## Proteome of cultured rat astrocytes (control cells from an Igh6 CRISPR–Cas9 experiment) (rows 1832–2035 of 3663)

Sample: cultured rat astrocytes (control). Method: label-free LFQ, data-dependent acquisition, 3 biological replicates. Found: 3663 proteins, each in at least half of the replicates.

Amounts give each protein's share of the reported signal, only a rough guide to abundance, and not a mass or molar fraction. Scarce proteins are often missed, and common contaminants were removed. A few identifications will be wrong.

{"rank": 1832, "symbol": "Hebp1", "description": "Heme-binding protein 1", "share (ppm)": 49, "detected_in": "3/3"}
{"rank": 1833, "symbol": "Igfbp2", "description": "Insulin-like growth factor-binding protein 2", "share (ppm)": 49, "detected_in": "3/3"}
{"rank": 1834, "symbol": "Tubgcp3", "description": "Tubulin gamma complex component 3", "share (ppm)": 49, "detected_in": "3/3"}
{"rank": 1835, "symbol": "Ltn1", "description": "E3 ubiquitin-protein ligase listerin", "share (ppm)": 49, "detected_in": "3/3"}
{"rank": 1836, "symbol": "Ppp2r1b", "description": "Serine/threonine-protein phosphatase 2A 65 kDa regulatory subunit A beta isoform", "share (ppm)": 49, "detected_in": "3/3"}
{"rank": 1837, "symbol": "Ppig", "description": "Peptidyl-prolyl cis-trans isomerase G", "share (ppm)": 49, "detected_in": "3/3"}
{"rank": 1838, "symbol": "Tgfb3", "description": "Transforming growth factor beta-3 proprotein", "share (ppm)": 49, "detected_in": "3/3"}
{"rank": 1839, "symbol": "Ncdn", "description": "Neurochondrin", "share (ppm)": 49, "detected_in": "3/3"}
{"rank": 1840, "symbol": "Ndufb1", "description": "NADH dehydrogenase [ubiquinone] 1 beta subcomplex subunit 1", "share (ppm)": 49, "detected_in": "3/3"}
{"rank": 1841, "symbol": "Atp5mg", "description": "ATP synthase F(0) complex subunit g, mitochondrial", "share (ppm)": 49, "detected_in": "3/3"}
{"rank": 1842, "symbol": "Tcirg1", "description": "V-type proton ATPase subunit a", "share (ppm)": 49, "detected_in": "3/3"}
{"rank": 1843, "symbol": "Notch2", "description": "Neurogenic locus notch homolog protein 2", "share (ppm)": 49, "detected_in": "3/3"}
{"rank": 1844, "symbol": "Commd9", "description": "COMM domain containing 9", "share (ppm)": 49, "detected_in": "3/3"}
{"rank": 1845, "symbol": "Nol6", "description": "Nucleolar protein 6", "share (ppm)": 49, "detected_in": "3/3"}
{"rank": 1846, "symbol": "Gsdmd", "description": "Gasdermin D", "share (ppm)": 49, "detected_in": "3/3"}
{"rank": 1847, "symbol": "Rad50", "description": "DNA repair protein RAD50", "share (ppm)": 49, "detected_in": "3/3"}
{"rank": 1848, "symbol": "Ltv1", "description": "Protein LTV1 homolog", "share (ppm)": 49, "detected_in": "3/3"}
{"rank": 1849, "symbol": "Edc3", "description": "Enhancer of mRNA-decapping protein 3", "share (ppm)": 49, "detected_in": "2/3"}
{"rank": 1850, "symbol": "Pfdn1", "description": "Prefoldin subunit 1", "share (ppm)": 48, "detected_in": "2/3"}
{"rank": 1851, "symbol": "Dnaaf5", "description": "Dynein, axonemal, assembly factor 5", "share (ppm)": 48, "detected_in": "3/3"}
{"rank": 1852, "symbol": "Cotl1", "description": "Coactosin-like protein", "share (ppm)": 48, "detected_in": "3/3"}
{"rank": 1853, "symbol": "Cnpy3", "description": "Protein canopy homolog 3", "share (ppm)": 48, "detected_in": "3/3"}
{"rank": 1854, "symbol": "Pef1", "description": "Peflin", "share (ppm)": 48, "detected_in": "3/3"}
{"rank": 1855, "symbol": "Cd47", "description": "Leukocyte surface antigen CD47", "share (ppm)": 48, "detected_in": "3/3"}
{"rank": 1856, "symbol": "Wdr5", "description": "WD repeat-containing protein 5", "share (ppm)": 48, "detected_in": "3/3"}
{"rank": 1857, "symbol": "Anapc1", "description": "Anaphase promoting complex subunit 1", "share (ppm)": 48, "detected_in": "3/3"}
{"rank": 1858, "symbol": "Recql", "description": "ATP-dependent DNA helicase Q1", "share (ppm)": 48, "detected_in": "3/3"}
{"rank": 1859, "symbol": "Tyms", "description": "Thymidylate synthase", "share (ppm)": 48, "detected_in": "3/3"}
{"rank": 1860, "symbol": "Ppp1cb", "description": "Serine/threonine-protein phosphatase PP1-beta catalytic subunit", "share (ppm)": 48, "detected_in": "3/3"}
{"rank": 1861, "symbol": "Arpc5l", "description": "Actin-related protein 2/3 complex subunit 5-like protein", "share (ppm)": 48, "detected_in": "3/3"}
{"rank": 1862, "symbol": "Ufc1", "description": "Ubiquitin-fold modifier-conjugating enzyme 1", "share (ppm)": 48, "detected_in": "3/3"}
{"rank": 1863, "symbol": "Rexo2", "description": "Oligoribonuclease, mitochondrial", "share (ppm)": 48, "detected_in": "3/3"}
{"rank": 1864, "symbol": "Vps28", "description": "Vacuolar protein sorting-associated protein 28 homolog", "share (ppm)": 48, "detected_in": "3/3"}
{"rank": 1865, "symbol": "Ncor2", "description": "Nuclear receptor co-repressor 2", "share (ppm)": 48, "detected_in": "3/3"}
{"rank": 1866, "symbol": "Rab21", "description": "Ras-related protein Rab-21", "share (ppm)": 48, "detected_in": "3/3"}
{"rank": 1867, "symbol": "Pmpcb", "description": "Mitochondrial-processing peptidase subunit beta", "share (ppm)": 48, "detected_in": "3/3"}
{"rank": 1868, "symbol": "Ldlr", "description": "Low-density lipoprotein receptor", "share (ppm)": 48, "detected_in": "3/3"}
{"rank": 1869, "symbol": "Acp2", "description": "Lysosomal acid phosphatase", "share (ppm)": 48, "detected_in": "3/3"}
{"rank": 1870, "symbol": "Dctn3", "description": "Dynactin 3-like 1", "share (ppm)": 48, "detected_in": "3/3"}
{"rank": 1871, "symbol": "Nup85", "description": "Nuclear pore complex protein Nup85", "share (ppm)": 48, "detected_in": "3/3"}
{"rank": 1872, "symbol": "Wdr82", "description": "WD repeat-containing protein 82", "share (ppm)": 48, "detected_in": "3/3"}
{"rank": 1873, "symbol": "Uqcrfs1", "description": "Cytochrome b-c1 complex subunit Rieske, mitochondrial", "share (ppm)": 48, "detected_in": "3/3"}
{"rank": 1874, "symbol": "Ndufs5", "description": "NADH dehydrogenase [ubiquinone] iron-sulfur protein 5", "share (ppm)": 48, "detected_in": "3/3"}
{"rank": 1875, "symbol": "Grwd1", "description": "Glutamate-rich WD repeat-containing protein 1", "share (ppm)": 48, "detected_in": "3/3"}
{"rank": 1876, "symbol": "Rbm22", "description": "Pre-mRNA-splicing factor RBM22", "share (ppm)": 48, "detected_in": "3/3"}
{"rank": 1877, "symbol": "Tulp3", "description": "Tubby-like protein", "share (ppm)": 48, "detected_in": "3/3"}
{"rank": 1878, "symbol": "Tenm3", "description": "Teneurin-3", "share (ppm)": 48, "detected_in": "3/3"}
{"rank": 1879, "symbol": "Cul2", "description": "Cullin 2", "share (ppm)": 48, "detected_in": "3/3"}
{"rank": 1880, "symbol": "Dap3", "description": "Small ribosomal subunit protein mS29", "share (ppm)": 47, "detected_in": "3/3"}
{"rank": 1881, "symbol": "Ipo11", "description": "", "share (ppm)": 47, "detected_in": "3/3"}
{"rank": 1882, "symbol": "Adrm1", "description": "Proteasomal ubiquitin receptor ADRM1", "share (ppm)": 47, "detected_in": "3/3"}
{"rank": 1883, "symbol": "Ppie", "description": "Peptidyl-prolyl cis-trans isomerase E", "share (ppm)": 47, "detected_in": "3/3"}
{"rank": 1884, "symbol": "Man2c1", "description": "Alpha-mannosidase", "share (ppm)": 47, "detected_in": "3/3"}
{"rank": 1885, "symbol": "Cpsf1", "description": "Cleavage and polyadenylation specificity factor subunit 1", "share (ppm)": 47, "detected_in": "3/3"}
{"rank": 1886, "symbol": "Gpc4", "description": "Glypican 4", "share (ppm)": 47, "detected_in": "3/3"}
{"rank": 1887, "symbol": "Cpsf7", "description": "Cleavage and polyadenylation specificity factor subunit 7", "share (ppm)": 47, "detected_in": "3/3"}
{"rank": 1888, "symbol": "Rap1a", "description": "Ras-related protein Rap-1A", "share (ppm)": 47, "detected_in": "3/3"}
{"rank": 1889, "symbol": "Atxn2", "description": "Ataxin 2", "share (ppm)": 47, "detected_in": "3/3"}
{"rank": 1890, "symbol": "Fnta", "description": "Protein farnesyltransferase/geranylgeranyltransferase type-1 subunit alpha", "share (ppm)": 47, "detected_in": "3/3"}
{"rank": 1891, "symbol": "Kdm2a", "description": "", "share (ppm)": 47, "detected_in": "3/3"}
{"rank": 1892, "symbol": "Bcat1", "description": "Branched-chain-amino-acid aminotransferase, cytosolic", "share (ppm)": 47, "detected_in": "3/3"}
{"rank": 1893, "symbol": "LOC501282", "description": "", "share (ppm)": 47, "detected_in": "3/3"}
{"rank": 1894, "symbol": "Mccc2", "description": "Methylcrotonoyl-CoA carboxylase beta chain, mitochondrial", "share (ppm)": 47, "detected_in": "3/3"}
{"rank": 1895, "symbol": "Hdac2", "description": "Histone deacetylase", "share (ppm)": 47, "detected_in": "3/3"}
{"rank": 1896, "symbol": "Nxf1", "description": "Nuclear RNA export factor 1", "share (ppm)": 47, "detected_in": "3/3"}
{"rank": 1897, "symbol": "Rpap3", "description": "RNA polymerase II-associated protein 3", "share (ppm)": 46, "detected_in": "3/3"}
{"rank": 1898, "symbol": "Hectd1", "description": "E3 ubiquitin-protein ligase", "share (ppm)": 46, "detected_in": "3/3"}
{"rank": 1899, "symbol": "Nisch", "description": "Nischarin", "share (ppm)": 46, "detected_in": "3/3"}
{"rank": 1900, "symbol": "Cdc73", "description": "Parafibromin", "share (ppm)": 46, "detected_in": "3/3"}
{"rank": 1901, "symbol": "Ube2o", "description": "Ubiquitin-conjugating enzyme E2O", "share (ppm)": 46, "detected_in": "3/3"}
{"rank": 1902, "symbol": "Rab9a", "description": "Ras-related protein Rab-9A", "share (ppm)": 46, "detected_in": "3/3"}
{"rank": 1903, "symbol": "Wdr3", "description": "WD repeat domain 3", "share (ppm)": 46, "detected_in": "3/3"}
{"rank": 1904, "symbol": "Ppwd1", "description": "Peptidylprolyl isomerase domain and WD repeat-containing protein 1", "share (ppm)": 46, "detected_in": "3/3"}
{"rank": 1905, "symbol": "Dnajc5", "description": "DnaJ homolog subfamily C member 5", "share (ppm)": 46, "detected_in": "3/3"}
{"rank": 1906, "symbol": "H1f10", "description": "H1.10 linker histone", "share (ppm)": 46, "detected_in": "3/3"}
{"rank": 1907, "symbol": "Poldip2", "description": "Polymerase delta-interacting protein 2", "share (ppm)": 46, "detected_in": "3/3"}
{"rank": 1908, "symbol": "Cggbp1", "description": "CGG triplet repeat binding protein 1", "share (ppm)": 46, "detected_in": "3/3"}
{"rank": 1909, "symbol": "Adnp", "description": "Activity-dependent neuroprotector homeobox protein", "share (ppm)": 46, "detected_in": "3/3"}
{"rank": 1910, "symbol": "Pycr1", "description": "Pyrroline-5-carboxylate reductase", "share (ppm)": 46, "detected_in": "3/3"}
{"rank": 1911, "symbol": "Gale", "description": "UDP-glucose 4-epimerase", "share (ppm)": 46, "detected_in": "3/3"}
{"rank": 1912, "symbol": "Fxr2", "description": "Fxr2 protein", "share (ppm)": 46, "detected_in": "3/3"}
{"rank": 1913, "symbol": "Atp6v0a1", "description": "V-type proton ATPase 116 kDa subunit a 1", "share (ppm)": 46, "detected_in": "3/3"}
{"rank": 1914, "symbol": "Stx5", "description": "Syntaxin-5", "share (ppm)": 46, "detected_in": "3/3"}
{"rank": 1915, "symbol": "Slc25a13", "description": "Electrogenic aspartate/glutamate antiporter SLC25A13, mitochondrial", "share (ppm)": 46, "detected_in": "3/3"}
{"rank": 1916, "symbol": "Ptpn23", "description": "Tyrosine-protein phosphatase non-receptor type 23", "share (ppm)": 46, "detected_in": "3/3"}
{"rank": 1917, "symbol": "Emc2", "description": "ER membrane protein complex subunit 2", "share (ppm)": 46, "detected_in": "3/3"}
{"rank": 1918, "symbol": "Cdk5rap3", "description": "CDK5 regulatory subunit-associated protein 3", "share (ppm)": 45, "detected_in": "2/3"}
{"rank": 1919, "symbol": "Hibadh", "description": "3-hydroxyisobutyrate dehydrogenase, mitochondrial", "share (ppm)": 45, "detected_in": "3/3"}
{"rank": 1920, "symbol": "Asph", "description": "Aspartyl/asparaginyl beta-hydroxylase", "share (ppm)": 45, "detected_in": "3/3"}
{"rank": 1921, "symbol": "Ptma", "description": "Prothymosin alpha", "share (ppm)": 45, "detected_in": "3/3"}
{"rank": 1922, "symbol": "Uap1", "description": "UDP-N-acetylglucosamine pyrophosphorylase 1", "share (ppm)": 45, "detected_in": "3/3"}
{"rank": 1923, "symbol": "Dnajb4", "description": "DnaJ heat shock protein family (Hsp40) member B4", "share (ppm)": 45, "detected_in": "3/3"}
{"rank": 1924, "symbol": "Custos", "description": "Protein CUSTOS", "share (ppm)": 45, "detected_in": "3/3"}
{"rank": 1925, "symbol": "Mvk", "description": "Mevalonate kinase", "share (ppm)": 45, "detected_in": "3/3"}
{"rank": 1926, "symbol": "Gclm", "description": "Glutamate--cysteine ligase regulatory subunit", "share (ppm)": 45, "detected_in": "3/3"}
{"rank": 1927, "symbol": "Tnpo2", "description": "Transportin 2", "share (ppm)": 45, "detected_in": "3/3"}
{"rank": 1928, "symbol": "Mvp", "description": "Major vault protein", "share (ppm)": 45, "detected_in": "3/3"}
{"rank": 1929, "symbol": "Sephs1", "description": "Selenide, water dikinase 1", "share (ppm)": 45, "detected_in": "3/3"}
{"rank": 1930, "symbol": "Nt5c3b", "description": "7-methylguanosine phosphate-specific 5'-nucleotidase", "share (ppm)": 45, "detected_in": "3/3"}
{"rank": 1931, "symbol": "Zfp185", "description": "Zinc finger protein 185", "share (ppm)": 45, "detected_in": "3/3"}
{"rank": 1932, "symbol": "Plekhf1", "description": "Pleckstrin homology domain-containing family F member 1", "share (ppm)": 45, "detected_in": "3/3"}
{"rank": 1933, "symbol": "Septin5", "description": "Septin-5", "share (ppm)": 45, "detected_in": "3/3"}
{"rank": 1934, "symbol": "Aamp", "description": "Angio-associated, migratory cell protein", "share (ppm)": 45, "detected_in": "3/3"}
{"rank": 1935, "symbol": "Mnat1", "description": "", "share (ppm)": 45, "detected_in": "3/3"}
{"rank": 1936, "symbol": "Rab3gap1", "description": "Rab3 GTPase-activating protein catalytic subunit", "share (ppm)": 45, "detected_in": "3/3"}
{"rank": 1937, "symbol": "Nudcd3", "description": "NudC domain-containing protein 3", "share (ppm)": 45, "detected_in": "3/3"}
{"rank": 1938, "symbol": "Gna11", "description": "Guanine nucleotide-binding protein subunit alpha-11", "share (ppm)": 45, "detected_in": "3/3"}
{"rank": 1939, "symbol": "Vta1", "description": "Vesicle trafficking 1", "share (ppm)": 45, "detected_in": "3/3"}
{"rank": 1940, "symbol": "Zmpste24", "description": "CAAX prenyl protease", "share (ppm)": 45, "detected_in": "3/3"}
{"rank": 1941, "symbol": "Uhrf1", "description": "E3 ubiquitin-protein ligase UHRF1", "share (ppm)": 45, "detected_in": "3/3"}
{"rank": 1942, "symbol": "Gtf2f1", "description": "General transcription factor IIF subunit 1", "share (ppm)": 45, "detected_in": "3/3"}
{"rank": 1943, "symbol": "Bles03", "description": "UPF0696 protein C11orf68 homolog", "share (ppm)": 45, "detected_in": "3/3"}
{"rank": 1944, "symbol": "Polr2e", "description": "DNA-directed RNA polymerases I, II, and III subunit RPABC1", "share (ppm)": 45, "detected_in": "3/3"}
{"rank": 1945, "symbol": "Ggcx", "description": "Vitamin K-dependent gamma-carboxylase", "share (ppm)": 45, "detected_in": "3/3"}
{"rank": 1946, "symbol": "Cpne8", "description": "Copine-8", "share (ppm)": 44, "detected_in": "3/3"}
{"rank": 1947, "symbol": "Gtf3c1", "description": "General transcription factor 3C polypeptide 1", "share (ppm)": 44, "detected_in": "3/3"}
{"rank": 1948, "symbol": "Ndc1", "description": "Nucleoporin NDC1", "share (ppm)": 44, "detected_in": "3/3"}
{"rank": 1949, "symbol": "Necap2", "description": "Adaptin ear-binding coat-associated protein 2", "share (ppm)": 44, "detected_in": "3/3"}
{"rank": 1950, "symbol": "Creld1", "description": "Protein disulfide isomerase Creld1", "share (ppm)": 44, "detected_in": "2/3"}
{"rank": 1951, "symbol": "Fbh1", "description": "F-box DNA helicase 1", "share (ppm)": 44, "detected_in": "3/3"}
{"rank": 1952, "symbol": "Timm44", "description": "Mitochondrial import inner membrane translocase subunit TIM44", "share (ppm)": 44, "detected_in": "3/3"}
{"rank": 1953, "symbol": "Copz2", "description": "Coatomer subunit zeta", "share (ppm)": 44, "detected_in": "3/3"}
{"rank": 1954, "symbol": "Tacc3", "description": "Transforming, acidic coiled-coil containing protein 3", "share (ppm)": 44, "detected_in": "3/3"}
{"rank": 1955, "symbol": "Myo1d", "description": "Unconventional myosin-Id", "share (ppm)": 44, "detected_in": "3/3"}
{"rank": 1956, "symbol": "Ano6", "description": "Anoctamin", "share (ppm)": 44, "detected_in": "3/3"}
{"rank": 1957, "symbol": "Pold2", "description": "DNA polymerase delta subunit 2", "share (ppm)": 44, "detected_in": "3/3"}
{"rank": 1958, "symbol": "Fadd", "description": "FAS-associated death domain protein", "share (ppm)": 44, "detected_in": "3/3"}
{"rank": 1959, "symbol": "Cpne3", "description": "Copine 3", "share (ppm)": 44, "detected_in": "3/3"}
{"rank": 1960, "symbol": "Btaf1", "description": "B-TFIID TATA-box binding protein associated factor 1", "share (ppm)": 44, "detected_in": "3/3"}
{"rank": 1961, "symbol": "Slfn13", "description": "Schlafen family member 13", "share (ppm)": 44, "detected_in": "3/3"}
{"rank": 1962, "symbol": "Pbrm1", "description": "Polybromo 1", "share (ppm)": 44, "detected_in": "3/3"}
{"rank": 1963, "symbol": "Os9", "description": "Protein OS-9", "share (ppm)": 44, "detected_in": "3/3"}
{"rank": 1964, "symbol": "Smarcc2", "description": "SWI/SNF related, matrix associated, actin dependent regulator of chromatin, subfamily c, member 2", "share (ppm)": 43, "detected_in": "3/3"}
{"rank": 1965, "symbol": "Hip1", "description": "Huntingtin interacting protein 1", "share (ppm)": 43, "detected_in": "3/3"}
{"rank": 1966, "symbol": "Gpd2", "description": "Glycerol-3-phosphate dehydrogenase, mitochondrial", "share (ppm)": 43, "detected_in": "3/3"}
{"rank": 1967, "symbol": "Ube2h", "description": "Ubiquitin-conjugating enzyme E2 H", "share (ppm)": 43, "detected_in": "3/3"}
{"rank": 1968, "symbol": "Adprs", "description": "ADP-ribosylhydrolase ARH3", "share (ppm)": 43, "detected_in": "3/3"}
{"rank": 1969, "symbol": "Mov10", "description": "RNA helicase", "share (ppm)": 43, "detected_in": "3/3"}
{"rank": 1970, "symbol": "Ppp4r2", "description": "Protein phosphatase 4, regulatory subunit 2", "share (ppm)": 43, "detected_in": "3/3"}
{"rank": 1971, "symbol": "Irgq", "description": "", "share (ppm)": 43, "detected_in": "3/3"}
{"rank": 1972, "symbol": "Msrb3", "description": "Peptide-methionine (R)-S-oxide reductase", "share (ppm)": 43, "detected_in": "3/3"}
{"rank": 1973, "symbol": "Uqcrh", "description": "Cytochrome b-c1 complex subunit 6, mitochondrial", "share (ppm)": 43, "detected_in": "3/3"}
{"rank": 1974, "symbol": "Tbc1d13", "description": "TBC1 domain family member 13", "share (ppm)": 43, "detected_in": "3/3"}
{"rank": 1975, "symbol": "Ctnnbl1", "description": "Beta-catenin-like protein 1", "share (ppm)": 43, "detected_in": "3/3"}
{"rank": 1976, "symbol": "Gng12", "description": "Guanine nucleotide-binding protein subunit gamma", "share (ppm)": 43, "detected_in": "3/3"}
{"rank": 1977, "symbol": "Sbf1", "description": "SET binding factor 1", "share (ppm)": 43, "detected_in": "3/3"}
{"rank": 1978, "symbol": "Upk3b", "description": "Uroplakin 3B", "share (ppm)": 43, "detected_in": "3/3"}
{"rank": 1979, "symbol": "Msmo1", "description": "Methylsterol monooxygenase 1", "share (ppm)": 43, "detected_in": "3/3"}
{"rank": 1980, "symbol": "Dhx29", "description": "ATP-dependent RNA helicase DHX29", "share (ppm)": 43, "detected_in": "3/3"}
{"rank": 1981, "symbol": "Mta1", "description": "Metastasis-associated protein MTA1", "share (ppm)": 43, "detected_in": "3/3"}
{"rank": 1982, "symbol": "Ctdspl2", "description": "CTD small phosphatase-like protein 2", "share (ppm)": 43, "detected_in": "3/3"}
{"rank": 1983, "symbol": "Thoc5", "description": "THO complex subunit 5 homolog", "share (ppm)": 43, "detected_in": "3/3"}
{"rank": 1984, "symbol": "Sbds", "description": "Ribosome maturation protein SBDS", "share (ppm)": 43, "detected_in": "3/3"}
{"rank": 1985, "symbol": "Wdr26", "description": "WD repeat-containing protein 26", "share (ppm)": 43, "detected_in": "3/3"}
{"rank": 1986, "symbol": "Dcaf7", "description": "", "share (ppm)": 43, "detected_in": "3/3"}
{"rank": 1987, "symbol": "Rab31", "description": "Ras-related protein Rab-31", "share (ppm)": 42, "detected_in": "3/3"}
{"rank": 1988, "symbol": "Acyp1", "description": "Acylphosphatase", "share (ppm)": 42, "detected_in": "3/3"}
{"rank": 1989, "symbol": "Tns1", "description": "Tensin 1", "share (ppm)": 42, "detected_in": "3/3"}
{"rank": 1990, "symbol": "Parp14", "description": "Poly [ADP-ribose] polymerase", "share (ppm)": 42, "detected_in": "3/3"}
{"rank": 1991, "symbol": "Armc6", "description": "Armadillo repeat containing 6", "share (ppm)": 42, "detected_in": "3/3"}
{"rank": 1992, "symbol": "Slirp", "description": "SRA stem-loop-interacting RNA-binding protein, mitochondrial", "share (ppm)": 42, "detected_in": "3/3"}
{"rank": 1993, "symbol": "Ncapg2", "description": "Non-SMC condensin II complex, subunit G2", "share (ppm)": 42, "detected_in": "3/3"}
{"rank": 1994, "symbol": "Klc2", "description": "Kinesin light chain", "share (ppm)": 42, "detected_in": "3/3"}
{"rank": 1995, "symbol": "Cers2", "description": "Ceramide synthase 2", "share (ppm)": 42, "detected_in": "3/3"}
{"rank": 1996, "symbol": "Suclg2", "description": "Succinyl-CoA ligase subunit beta", "share (ppm)": 42, "detected_in": "3/3"}
{"rank": 1997, "symbol": "Col6a2", "description": "Collagen type VI alpha 2 chain", "share (ppm)": 42, "detected_in": "3/3"}
{"rank": 1998, "symbol": "Shoc2", "description": "Leucine-rich repeat protein SHOC-2", "share (ppm)": 42, "detected_in": "3/3"}
{"rank": 1999, "symbol": "Cuta", "description": "Protein CutA", "share (ppm)": 42, "detected_in": "3/3"}
{"rank": 2000, "symbol": "Gtf2b", "description": "Transcription initiation factor IIB", "share (ppm)": 42, "detected_in": "3/3"}
{"rank": 2001, "symbol": "Mthfd1l", "description": "Monofunctional C1-tetrahydrofolate synthase, mitochondrial", "share (ppm)": 42, "detected_in": "3/3"}
{"rank": 2002, "symbol": "Phactr4", "description": "Phosphatase and actin regulator", "share (ppm)": 42, "detected_in": "3/3"}
{"rank": 2003, "symbol": "Zwilch", "description": "Protein zwilch", "share (ppm)": 42, "detected_in": "3/3"}
{"rank": 2004, "symbol": "Srpk1", "description": "SRSF protein kinase 1", "share (ppm)": 42, "detected_in": "3/3"}
{"rank": 2005, "symbol": "Rbm42", "description": "RNA-binding protein 42", "share (ppm)": 42, "detected_in": "3/3"}
{"rank": 2006, "symbol": "Camk1", "description": "Calcium/calmodulin-dependent protein kinase type 1", "share (ppm)": 42, "detected_in": "3/3"}
{"rank": 2007, "symbol": "Gmppa", "description": "Mannose-1-phosphate guanylyltransferase regulatory subunit alpha", "share (ppm)": 41, "detected_in": "3/3"}
{"rank": 2008, "symbol": "Txlna", "description": "Taxilin alpha", "share (ppm)": 41, "detected_in": "3/3"}
{"rank": 2009, "symbol": "Tmem263", "description": "RGD1563325 protein", "share (ppm)": 41, "detected_in": "3/3"}
{"rank": 2010, "symbol": "Rps29", "description": "Small ribosomal subunit protein uS14", "share (ppm)": 41, "detected_in": "2/3"}
{"rank": 2011, "symbol": "Brd4", "description": "Bromodomain containing 4", "share (ppm)": 41, "detected_in": "3/3"}
{"rank": 2012, "symbol": "Larp4b", "description": "La ribonucleoprotein 4B", "share (ppm)": 41, "detected_in": "3/3"}
{"rank": 2013, "symbol": "Slc44a2", "description": "Choline transporter-like protein 2", "share (ppm)": 41, "detected_in": "3/3"}
{"rank": 2014, "symbol": "Hspa13", "description": "Heat shock 70 kDa protein 13", "share (ppm)": 41, "detected_in": "3/3"}
{"rank": 2015, "symbol": "Spag9", "description": "C-Jun-amino-terminal kinase-interacting protein 4", "share (ppm)": 41, "detected_in": "3/3"}
{"rank": 2016, "symbol": "Cpt2", "description": "Carnitine O-palmitoyltransferase 2, mitochondrial", "share (ppm)": 41, "detected_in": "3/3"}
{"rank": 2017, "symbol": "Ccdc124", "description": "Coiled-coil domain containing 124", "share (ppm)": 41, "detected_in": "3/3"}
{"rank": 2018, "symbol": "Pura", "description": "Transcriptional activator protein Pur-alpha", "share (ppm)": 41, "detected_in": "3/3"}
{"rank": 2019, "symbol": "Yap1", "description": "Transcriptional coactivator YAP1", "share (ppm)": 41, "detected_in": "3/3"}
{"rank": 2020, "symbol": "Cyp20a1", "description": "Cytochrome P450 20A1", "share (ppm)": 41, "detected_in": "3/3"}
{"rank": 2021, "symbol": "Chmp5", "description": "Charged multivesicular body protein 5", "share (ppm)": 41, "detected_in": "3/3"}
{"rank": 2022, "symbol": "Clasp2", "description": "CLIP-associating protein 2", "share (ppm)": 41, "detected_in": "3/3"}
{"rank": 2023, "symbol": "Akt1", "description": "RAC-alpha serine/threonine-protein kinase", "share (ppm)": 41, "detected_in": "3/3"}
{"rank": 2024, "symbol": "Ntmt1", "description": "N-terminal Xaa-Pro-Lys N-methyltransferase 1", "share (ppm)": 41, "detected_in": "3/3"}
{"rank": 2025, "symbol": "Man1a1", "description": "alpha-1,2-Mannosidase", "share (ppm)": 41, "detected_in": "3/3"}
{"rank": 2026, "symbol": "Prpf3", "description": "U4/U6 small nuclear ribonucleoprotein Prp3", "share (ppm)": 41, "detected_in": "3/3"}
{"rank": 2027, "symbol": "Spc25", "description": "Kinetochore protein Spc25", "share (ppm)": 41, "detected_in": "3/3"}
{"rank": 2028, "symbol": "Vps26a", "description": "Vacuolar protein sorting-associated protein 26A", "share (ppm)": 41, "detected_in": "3/3"}
{"rank": 2029, "symbol": "Casp7", "description": "", "share (ppm)": 41, "detected_in": "3/3"}
{"rank": 2030, "symbol": "Ptcd3", "description": "Small ribosomal subunit protein mS39", "share (ppm)": 41, "detected_in": "3/3"}
{"rank": 2031, "symbol": "Mbd3", "description": "Methyl-CpG binding domain protein 3", "share (ppm)": 40, "detected_in": "3/3"}
{"rank": 2032, "symbol": "Bcap31", "description": "", "share (ppm)": 40, "detected_in": "3/3"}
{"rank": 2033, "symbol": "Dimt1", "description": "rRNA adenine N(6)-methyltransferase", "share (ppm)": 40, "detected_in": "3/3"}
{"rank": 2034, "symbol": "Rbms1", "description": "RNA-binding motif, single-stranded-interacting protein 1", "share (ppm)": 40, "detected_in": "3/3"}
{"rank": 2035, "symbol": "Gaa", "description": "Lysosomal alpha-glucosidase", "share (ppm)": 40, "detected_in": "3/3"}